# RNA binding protein (NCU02765) in Neurospora crassa [Q7SE29]

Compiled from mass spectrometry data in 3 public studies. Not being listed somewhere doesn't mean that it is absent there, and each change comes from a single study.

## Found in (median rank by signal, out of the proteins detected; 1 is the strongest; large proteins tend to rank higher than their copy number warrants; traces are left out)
conidia | #470 of 3600 (1 study)
cultured cells | #950 of 3200 (2 studies, 870 to 1000)
mycelium | #2000 of 3600 (1 study)